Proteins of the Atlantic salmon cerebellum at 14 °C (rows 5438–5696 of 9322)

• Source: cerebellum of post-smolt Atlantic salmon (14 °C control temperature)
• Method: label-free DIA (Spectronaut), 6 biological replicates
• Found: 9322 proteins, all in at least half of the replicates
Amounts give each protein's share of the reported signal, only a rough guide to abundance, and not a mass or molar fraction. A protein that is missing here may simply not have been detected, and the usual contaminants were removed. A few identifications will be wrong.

gene	protein id	protein name	abundance (ppm)	found in
LOC106609306	A0A1S3SGI5	Lipase maturation factor	12	6/6
LOC106579452	A0A1S3NHG2	SH3 domain-containing kinase-binding protein 1-like isoform X1	12	6/6
saraf	A0A1S3SJY7	Store-operated calcium entry-associated regulatory factor	12	6/6
LOC106602978	A0A1S3RH21	RNA-binding protein 14-like isoform X1	12	6/6
LOC106607177	A0A1S3S4Y2	Neuroendocrine convertase 2-like isoform X1	12	6/6
LOC106577923	A0A1S3N9A3	Phosphatidylinositol-3,5-bisphosphate 3-phosphatase	12	6/6
LOC106605093	A0A1S3RU89	Peroxisomal targeting signal 1 receptor-like isoform X1	12	6/6
LOC106576244	A0A1S3N033	mitogen-activated protein kinase	12	6/6
LOC106595188	A0A1S3QPQ7	Heat shock 70 kDa protein 14-like	12	6/6
AL1A2	B5X3U4	Retinal dehydrogenase 2	12	6/6
IMP3	B5X635	U3 small nucleolar ribonucleoprotein protein IMP3	12	6/6
LOC106588342	A0A1S3PYC0	Protein prune homolog isoform X1	12	6/6
LOC106570038	A0A1S3M2X4	Protein argonaute-4	12	6/6
LOC106586265	A0A1S3PML1	Muscleblind-like protein 2a isoform X1	12	6/6
LOC106568440	A0A1S3LTQ7	Endoplasmic reticulum metallopeptidase 1-like	12	6/6
LOC106593927	A0A1S3QN23	Uncharacterized protein	12	6/6
kif1b	A0A1S3MDX1	Kinesin-like protein KIF1B isoform X1	12	6/6
scn4b	A0A1S3SZ89	Sodium channel subunit beta-4 isoform X1	12	6/6
LOC106598456	A0A1S3QZC6	SH3-containing GRB2-like protein 3-interacting protein 1 isoform X1	12	6/6
LOC106612970	A0A1S3T0T4	CXADR-like membrane protein	12	6/6
LOC106585016	A0A1S3PF32	Leucyl-cystinyl aminopeptidase-like	12	6/6
LOC106571457	A0A1S3MAK4	CD2-associated protein-like isoform X1	12	6/6
pus7	A0A1S3KLS3	Pseudouridylate synthase 7 homolog isoform X1	12	6/6
ADX	C0HAS6	Adrenodoxin, mitochondrial	12	6/6
arhgap21	A0A1S3Q913	Rho GTPase-activating protein 21 isoform X1	12	6/6
LOC106587746	A0A1S3PVW2	Inositol hexakisphosphate and diphosphoinositol-pentakisphosphate kinase	12	6/6
mrpl40	A0A1S3NNF0	39S ribosomal protein L40, mitochondrial isoform X1	12	6/6
cwc27	A0A1S3KUP1	Peptidyl-prolyl cis-trans isomerase CWC27 homolog isoform X1	12	6/6
LOC106579405	A0A1S3NH81	Cyclin-dependent kinase 14 isoform X1	12	6/6
pigq	A0A1S3LC35	Phosphatidylinositol N-acetylglucosaminyltransferase subunit Q	12	6/6
syngr3	A0A1S3QG90	Synaptogyrin	12	6/6
arfgef3	A0A1S3Q5Z8	Brefeldin A-inhibited guanine nucleotide-exchange protein 3 isoform X1	12	6/6
LOC106569642	A0A1S3M1E7	small monomeric GTPase	12	6/6
nelfe	A0A1S3M1A5	Negative elongation factor E	12	6/6
DCJ11	B5X2J5	DnaJ homolog subfamily C member 11	12	6/6
LOC106573459	A0A1S3ML93	FERM domain-containing protein 4A-like isoform X1	12	6/6
NR2CA	B5X8M7	Nuclear receptor 2C2-associated protein	12	6/6
LOC106569347	A0A1S3LYX8	ATP-binding cassette sub-family B member 8, mitochondrial-like	12	6/6
LOC106603512	A0A1S3RKG5	Mitochondrial import inner membrane translocase subunit TIM22	12	6/6
NPL	B5X130	N-acetylneuraminate lyase	12	6/6
LOC106583497	A0A1S3P6N4	ADP-ribosylation factor-like protein 8A	12	4/6
LOC100196839	A0A1S3LAH8	Eukaryotic translation initiation factor 4E transporter isoform X1	12	6/6
RPN1	C0HAB0	Dolichyl-diphosphooligosaccharide--protein glycosyltransferase subunit 1	12	6/6
hadh	A0A1S3SLB3	Hydroxyacyl-coenzyme A dehydrogenase, mitochondrial	12	6/6
LOC106571904	A0A1S3MCL9	Cat eye syndrome critical region protein 5-like isoform X1	12	6/6
CC068	B5X7A7	COX assembly mitochondrial protein	12	6/6
sepsecs	A0A1S3SF43	O-phosphoseryl-tRNA(Sec) selenium transferase	12	6/6
LOC106588196	A0A1S3PXR7	Anion exchange protein	12	6/6
LOC106591124	A0A1S3QD74	Histone deacetylase 4-like isoform X1	12	6/6
LOC106599070	A0A1S3R0C9	Selenoprotein T	12	6/6
LOC106580917	A0A1S3NR94	Tropomodulin-4-like	12	6/6
LOC106586273	A0A1S3PMN8	Pyridoxal kinase	12	6/6
LOC106576879	A0A1S3N3F2	Kinesin light chain	12	6/6
trappc9	A0A1S3PZZ7	Trafficking protein particle complex subunit 9 isoform X1	12	6/6
LOC106581117	A0A1S3NSG8	Mitochondrial intermediate peptidase-like isoform X1	12	6/6
LOC106580635	A0A1S3NPS8	Protein rapunzel isoform X2	12	6/6
golga4	A0A1S3Q686	Golgin subfamily A member 4 isoform X1	12	6/6
LOC106579097	A0A1S3NFD2	MAGUK p55 subfamily member 3-like isoform X1	12	6/6
tex10	A0A1S3MRR3	Testis-expressed sequence 10 protein	12	6/6
BRD7	B5X3C9	Bromodomain-containing protein 7	12	6/6
LOC106572892	A0A1S3MJ93	Emerin-like	12	6/6
CSTF3	C0HA06	Cleavage stimulation factor 77 kDa subunit	12	6/6
LOC106583900	A0A1S3P8Q4	SH2B adapter protein 1-like	12	6/6
LOC106578577	A0A1S3NCQ5	Cadherin-10-like	12	5/6
parp12b	A0A1S3N018	Protein mono-ADP-ribosyltransferase PARP12b	12	6/6
LOC106567955	A0A1S3LRY3	Autophagy-related protein 101	12	6/6
LOC106600438	A0A1S3R4I1	Cyclin-dependent kinase-like 5 isoform X1	12	6/6
chid1	B5DG80	Chitinase domain containing 1-like	12	6/6
th1l	B5DG70	Negative elongation factor C/D isoform X2	12	6/6
LOC106562529	A0A1S3KW73	Tumor necrosis factor alpha-induced protein 8-like protein 3	12	6/6
LOC106610951	A0A1S3SP64	Neuroblast differentiation-associated protein AHNAK-like isoform X1	12	6/6
LOC106578468	A0A1S3NBC9	U2 snRNP-associated SURP motif-containing protein-like isoform X1	12	6/6
CRHBP	C0HB23	Corticotropin-releasing factor-binding protein	12	6/6
LOC106576198	A0A1S3N022	Inter-alpha-trypsin inhibitor heavy chain H2-like	12	6/6
LOC106574501	A0A1S3MRT1	Splicing factor YJU2	12	6/6
LOC106567908	A0A1S3LRQ4	Nuclear pore complex protein Nup98-Nup96	12	6/6
LOC106570936	A0A1S3M7S6	Golgi phosphoprotein 3-like	12	6/6
LOC106572414	A0A1S3MFQ4	FERM domain-containing protein 4B-like isoform X1	12	6/6
LOC100286710	A0A1S3L6W6	non-specific serine/threonine protein kinase	12	6/6
LOC106572876	A0A1S3MIH8	DnaJ homolog subfamily C member 5-like	12	6/6
LOC106561909	A0A1S3KTU5	Serine/threonine-protein kinase BRSK2-like isoform X1	12	6/6
LOC106564542	A0A1S3L594	Activating transcription factor 7-interacting protein 1-like isoform X1	12	6/6
LOC106577549	A0A1S3N6W1	Sex hormone-binding globulin-like	12	6/6
LOC106606355	A0A1S3S0L6	Dual specificity mitogen-activated protein kinase kinase 6-like	12	4/6
LOC106608675	A0A1S3SD32	Macrophage-capping protein-like isoform X1	12	6/6
LOC106583950	A0A1S3P971	Tyrosine-protein kinase receptor	12	6/6
LOC106608270	A0A1S3SB87	Vacuolar protein sorting-associated protein 18 homolog	12	6/6
LOC106566212	A0A1S3LF36	Dedicator of cytokinesis protein 3-like	12	6/6
apba1	A0A1S3PEC8	Amyloid beta A4 precursor protein-binding family A member 1 isoform X1	12	6/6
LOC106561875	A0A1S3KSK4	WD repeat-containing protein 43-like	12	6/6
LOC106562949	A0A1S3KY86	Torsin	12	6/6
LOC106577224	A0A1S3N5E5	Neurofilament heavy polypeptide-like	12	6/6
cpsf3l	A0A1S3MGH4	Integrator complex subunit 11	12	6/6
LOC106585982	A0A1S3PLK7	Iron-sulfur cluster assembly 1 homolog, mitochondrial-like	12	6/6
LOC106574701	A0A1S3MSN4	Formin-like protein 2	12	6/6
LOC106577505	A0A1S3N6W3	Apolipoprotein A-IV-like	12	6/6
LOC106589018	A0A1S3Q2F7	Target of Myb protein 1-like isoform X1	12	6/6
LOC106565221	A0A1S3LAR3	Disks large-associated protein 4-like isoform X1	12	6/6
lgi2	A0A1S3RFB0	Leucine-rich repeat LGI family member 2	12	6/6
LOC106610676	A0A1S3SMP0	Protein phosphatase 1G-like	12	6/6
LOC106585952	A0A1S3PKI8	WD repeat and FYVE domain-containing protein 3-like	12	6/6
LOC106578703	A0A1S3NDH7	Tyrosine-protein kinase	12	6/6
gpaa1	A0A1S3LXQ4	Glycosylphosphatidylinositol anchor attachment 1 protein	12	6/6
LOC106605164	A0A1S3RUN9	DNA repair protein XRCC1-like	12	6/6
LOC106574258	A0A1S3MQX9	Chloride channel protein	12	6/6
cdk9	B5X0Q0	Cyclin-dependent kinase 9 isoform X1	12	6/6
LOC106585010	A0A1S3PF24	THO complex subunit 5 homolog	12	6/6
IPYR2	B5X869	inorganic diphosphatase	12	6/6
rab35	A0A1S3NJT8	Ras-related protein Rab-35 isoform X1	12	6/6
LOC106604773	A0A1S3RSI8	39S ribosomal protein L18, mitochondrial-like isoform X2	12	6/6
LOC106605548	A0A1S3RYA8	Oxidation resistance protein 1-like	12	6/6
LOC106567806	A0A1S3LQ91	Non-histone chromosomal protein HMG-14A-like	12	6/6
LOC106589959	A0A1S3Q7N2	Calpain-2 catalytic subunit-like	12	6/6
LOC106576373	A0A1S3N0H6	Zinc finger protein 574-like	12	6/6
LOC100380674	A0A1S3NQT0	Echinoderm microtubule-associated protein-like 2 isoform X1	12	6/6
LOC106563041	A0A1S3KZK8	AP-3 complex subunit beta	12	5/6
LOC106579286	A0A1S3NGL2	Inhibitor of nuclear factor kappa-B kinase subunit alpha	12	6/6
LOC106565427	A0A1S3LB05	Syntaxin-16-like isoform X1	12	6/6
LOC106581316	A0A1S3NU39	Ephrin type-A receptor 4-like	12	6/6
LOC106588417	A0A1S3Q055	[tau protein] kinase	12	6/6
LOC106577844	A0A1S3N9E1	Phosphatidylinositol 3-kinase catalytic subunit type 3	12	6/6
LOC106560984	A0A1S3KMX8	SRSF protein kinase 2-like isoform X2	12	6/6
LOC106570962	A0A1S3M7V4	Iron-sulfur cluster assembly 1 homolog, mitochondrial	12	6/6
LOC106612566	A0A1S3SY88	Mitochondrial fission factor	12	6/6
LOC106580084	A0A1S3NLS4	Vacuolar protein sorting-associated protein 13A-like isoform X1	12	6/6
LOC106577756	A0A1S3N7Y4	Ephrin-B3-like	12	6/6
LOC106580016	A0A1S3NLB8	Probable assembly chaperone of rpl4 isoform X1	12	6/6
ddrgk1	A0A1S3LBR3	DDRGK domain-containing protein 1	12	6/6
ccdc88a	A0A1S3N4T5	Girdin	12	6/6
LOC106577405	A0A1S3N5X5	Ryanodine receptor 2-like	12	6/6
ARL2	B5X997	ADP-ribosylation factor-like protein 2	12	6/6
LOC106563451	A0A1S3L0P1	Signal-induced proliferation-associated protein 1-like isoform X1	12	6/6
LOC106584163	A0A1S3PAK2	Uncharacterized protein KIAA1107-like isoform X1	12	6/6
ube4b	A0A1S3MDH3	Ubiquitin conjugation factor E4 B isoform X1	12	6/6
LOC106577888	A0A1S3N8Q5	Proline-, glutamic acid- and leucine-rich protein 1	12	6/6
LOC106572444	A0A1S3MGA6	Proteolipid protein 2-like	12	6/6
LOC106564476	A0A1S3L6D8	Leucine-rich repeat protein SHOC-2-like	12	6/6
aars2	A0A1S3L7T2	Alanine--tRNA ligase	12	6/6
LOC106569987	A0A1S3M315	DNA helicase	12	6/6
enpp6	A0A1S3SV85	Ectonucleotide pyrophosphatase/phosphodiesterase family member 6 isoform X1	12	6/6
LOC106602883	A0A1S3RG70	Ubiquitin-associated and SH3 domain-containing protein B-like isoform X1	12	6/6
RL28	C0H8L4	60S ribosomal protein L28	12	6/6
LOC106609395	A0A1S3SH36	Membrane-associated guanylate kinase, WW and PDZ domain-containing protein 2-like isoform X1	12	6/6
LOC106581509	A0A1S3NV08	T-lymphoma invasion and metastasis-inducing protein 1-like	12	6/6
LOC106593517	A0A1S3QJW5	Cytosolic Fe-S cluster assembly factor LOC106593517	12	6/6
LOC106612620	A0A1S3SYL2	serine--tRNA ligase	12	6/6
LOC106613061	A0A1S3T1F1	ES1 protein homolog, mitochondrial-like	12	6/6
LOC106572607	A0A1S3MH50	Ganglioside-induced differentiation-associated protein 1-like 1	12	6/6
LOC106601263	A0A1S3RAD2	SWI/SNF-related matrix-associated actin-dependent regulator of chromatin subfamily E member 1-like isoform X1	12	6/6
wdr55	A0A1S3L1I1	WD repeat-containing protein 55 isoform X1	12	6/6
MIME	B5X6F3	Mimecan	12	4/6
LOC106612559	A0A1S3SY65	Sortilin-related receptor	12	6/6
coq4	A0A1S3LEN4	Ubiquinone biosynthesis protein COQ4 homolog, mitochondrial	12	6/6
LOC106601960	A0A1S3RDD3	Rho GDP-dissociation inhibitor 2-like	12	6/6
LOC106580495	A0A1S3NNU3	hexokinase	12	6/6
akt2	B5DGG0	non-specific serine/threonine protein kinase	12	6/6
cssa25h2orf76	A0A1S3PPA3	UPF0538 protein C2orf76 homolog	12	6/6
LOC106565341	A0A1S3LA19	SLIT-ROBO Rho GTPase-activating protein 3-like isoform X1	12	6/6
TIM14	B5X9U9	Mitochondrial import inner membrane translocase subunit TIM14	12	6/6
wdr12	B5DG67	Ribosome biogenesis protein wdr12	12	6/6
LOC106613722	A0A1S3T583	Tight junction protein ZO-3-like isoform X1	12	6/6
cd99l2	A0A1S3SE63	CD99 antigen-like protein 2 isoform X1	12	6/6
LOC106568348	A0A1S3LSY5	Guanine nucleotide-binding protein G(Q) subunit alpha-like	12	6/6
LOC106571569	A0A1S3MB36	Transcriptional repressor protein YY1-like isoform X1	12	6/6
LOC106579145	A0A1S3NFJ3	E3 ubiquitin-protein ligase UBR5-like isoform X1	12	6/6
LOC106588463	A0A1S3PZ69	NADH dehydrogenase [ubiquinone] iron-sulfur protein 5	12	6/6
LOC100380747	A0A1S3Q5Q5	Neurabin-2	12	6/6
LOC106608959	A0A1S3SEB1	Tudor domain-containing protein 7B-like isoform X1	12	6/6
LOC106560435	A0A1S3KJ92	Histone-binding protein N1/N2-like isoform X1	12	6/6
LOC106591328	A0A1S3QF10	LIM domain-binding protein 1 isoform X1	12	6/6
LOC106588412	A0A1S3Q045	Poliovirus receptor-like isoform X1	12	6/6
LOC106569542	A0A1S3LZW5	Spindlin-W-like	12	6/6
golga2	A0A1S3L053	Golgin subfamily A member 2 isoform X1	12	6/6
NHLC3	B5X1H4	NHL repeat-containing protein 3	12	6/6
LOC106567675	A0A1S3LQ53	Rab GTPase-binding effector protein 1-like isoform X1	12	6/6
LOC106573185	A0A1S3MJZ5	FYVE, RhoGEF and PH domain-containing protein 4-like isoform X1	12	4/6
LOC106609974	A0A1S3SJL0	Programmed cell death protein 4	12	6/6
LOC106604134	A0A1S3RP17	Shootin-1	12	6/6
tagln3	A0A1S3NHX4	Transgelin	12	5/6
LOC106595802	A0A1S3QRD7	Tripartite motif-containing protein 16-like	12	6/6
LOC106601014	A0A1S3R7J0	5'-nucleotidase	12	6/6
galk1	A0A1S3NDT8	Galactokinase isoform X1	12	6/6
LOC106606828	A0A1S3S3A4	Lipid phosphate phosphohydrolase 3-like	12	6/6
LOC106566602	A0A1S3LH23	Protein FAM208A-like isoform X1	12	6/6
LOC106575631	A0A1S3MY99	Peripheral plasma membrane protein CASK-like	12	6/6
LOC106602056	A0A1S3RDY6	mannosyl-glycoprotein endo-beta-N-acetylglucosaminidase	12	6/6
LOC106588576	A0A1S3Q165	Septin	12	6/6
LOC106608956	A0A1S3SEE2	Sentrin-specific protease 3-like	12	6/6
cpne3	A0A1S3NBR9	Copine-3 isoform X1	12	6/6
LOC106612069	A0A1S3SVJ4	Zinc finger protein ubi-d4-like	12	6/6
LOC106591868	A0A1S3QFR8	Probable N-acetyltransferase camello	12	6/6
bsdc1	A0A1S3SNV8	BSD domain-containing protein 1 isoform X1	12	6/6
LOC106600718	A0A1S3R6L5	THO complex subunit 6 homolog	12	6/6
galc	B5X3C1	Galactocerebrosidase	12	5/6
LOC106566752	A0A1S3LIB7	Transporter	12	6/6
RENR	B5X2F3	Renin receptor	12	6/6
LOC106588710	A0A1S3Q0J9	Ankyrin repeat and MYND domain-containing protein 2-like	12	6/6
commd9	A0A1S3KKY3	COMM domain-containing protein 9 isoform X1	12	6/6
them6	A0A1S3QSB7	Protein THEM6 isoform X1	12	6/6
LOC106589666	A0A1S3Q7L3	Regulator of G-protein signaling 17-like isoform X1	12	6/6
LOC100194655	B5DGZ1	ADP/ATP translocase	12	6/6
LOC106596897	A0A1S3QUQ2	collagen alpha-1(XI) chain-like	12	3/6
RFC5	B5XGM4	Replication factor C subunit 5	12	6/6
LOC106580017	A0A1S3NKU6	Mitochondrial-processing peptidase subunit alpha-like	12	6/6
LOC106584375	A0A1S3PC39	DNA-binding protein RFX2 isoform X1	12	6/6
LOC106588786	A0A1S3Q2N7	Triple functional domain protein-like	12	6/6
LOC106599673	A0A1S3R249	Oxysterol-binding protein	12	6/6
LOC106609608	A0A1S3SI65	Exocyst complex component Sec8	12	6/6
LOC106597525	A0A1S3QVP4	Protocadherin gamma-A12-like	12	6/6
LOC106567098	A0A1S3LLS3	Alpha-tocopherol transfer protein-like isoform X1	12	6/6
LOC106568269	A0A1S3LSF9	1-phosphatidylinositol 4-kinase	12	6/6
LOC106570558	A0A1S3M5L8	Stathmin	12	5/6
LOC106589439	A0A1S3Q4I2	Tubulin-specific chaperone C-like	12	6/6
LOC106562065	A0A1S3KTR8	Embryonic polyadenylate-binding protein 2-B-like isoform X1	12	6/6
uhrf1bp1	A0A1S3MG43	UHRF1-binding protein 1 isoform X1	12	6/6
sema4d	A0A1S3LTS4	Semaphorin-4D isoform X1	12	6/6
LOC106560257	A0A1S3KJB1	Protein furry homolog-like isoform X1	12	6/6
LOC106594851	A0A1S3QP23	Vacuolar protein-sorting-associated protein 36-like	12	6/6
LOC106585136	A0A1S3PFK0	VIP36-like protein isoform X1	12	6/6
LOC106562714	A0A1S3KWY5	Tricarboxylate transport protein, mitochondrial-like	12	6/6
eppk1	A0A1S3M1G1	epiplakin	12	6/6
LOC106576818	A0A1S3N2L7	Sorbin and SH3 domain-containing protein 1-like	12	6/6
mix23	B5X9S3	Protein MIX23	12	6/6
LOC106574405	A0A1S3MRH9	Ras-related protein Rab-9A-like	12	5/6
LOC106583168	A0A1S3P4M1	Anion exchange protein	12	6/6
LOC106603288	A0A1S3RK86	Neurofibromin-like isoform X1	12	6/6
LOC106564201	A0A1S3L425	Trichohyalin-like isoform X1	12	6/6
LOC106580868	A0A1S3NR20	Kinesin light chain	12	6/6
LOC106567201	A0A1S3LME3	Tyrosine-protein phosphatase non-receptor type	12	6/6
cars2	A0A1S3MUH0	cysteine--tRNA ligase	12	6/6
LOC106565822	A0A1S3LD30	Inter-alpha-trypsin inhibitor heavy chain H3-like isoform X1	12	6/6
LOC106563091	A0A1S3KYZ1	G protein-coupled receptor kinase	12	6/6
LOC106560895	A0A1S3KN62	Peroxisomal trans-2-enoyl-CoA reductase	12	4/6
LOC106566412	A0A1S3LG15	Transmembrane emp24 domain-containing protein 4-like	12	6/6
LOC106568864	A0A1S3LWV8	Eukaryotic translation initiation factor 4 gamma 1-like isoform X1	12	6/6
MSPD2	C0HBD2	Motile sperm domain-containing protein 2	12	4/6
LOC106579794	A0A1S3NJ43	Ubiquitin-associated domain-containing protein 1	12	6/6
LOC106571559	A0A1S3MB70	non-specific serine/threonine protein kinase	12	6/6
LOC106580907	A0A1S3NRT3	A-kinase anchor protein SPHKAP-like isoform X1	12	6/6
LOC106577193	A0A1S3N4V2	Calcium-activated potassium channel subunit alpha-1	12	6/6
LOC106594337	A0A1S3QP66	Solute carrier family 35 member G2-like isoform X1	12	6/6
LOC106603511	A0A1S3RKJ3	Active breakpoint cluster region-related protein-like	12	6/6
LOC106592595	A0A1S3QHA2	OCIA domain-containing protein 1	12	6/6
LOC106583961	A0A1S3P992	Discs large homolog 1-like protein isoform X1	12	6/6
dpy19l3	A0A1S3PTM9	Probable C-mannosyltransferase DPY19L3 isoform X1	12	6/6
LOC106577399	A0A1S3N6B0	Hormone-sensitive lipase-like isoform X1	12	6/6
LOC106574251	A0A1S3MQV0	Cytochrome P450 20A1-like	11	6/6
LOC106577160	A0A1S3N558	Sodium/calcium exchanger 1-like isoform X1	11	6/6
fbxl15	B5X441	F-box/LRR-repeat protein 15	11	6/6
LOC106573061	A0A1S3MJC8	CUGBP Elav-like family member 2 isoform X1	11	6/6
LOC106561056	A0A1S3KN79	Ras-related protein Rab-19-like	11	6/6
LOC106613225	A0A1S3T2C8	WASH complex subunit FAM21-like isoform X1	11	6/6
ICAL	C0HA95	Calpastatin	11	6/6
GNAI3	B5X3R5	Guanine nucleotide-binding protein G(K) subunit alpha	11	6/6
LOC106562413	A0A1S3KVT5	Talin-2-like	11	5/6
AFP4	B5XDA4	Type-4 ice-structuring protein LS-12	11	6/6
LOC106571908	A0A1S3MCM9	Transporter	11	6/6
NTAN1	B5X8G5	N-terminal asparagine amidohydrolase	11	6/6
LOC106582692	A0A1S3P1Q6	Zinc finger protein 90-like	11	6/6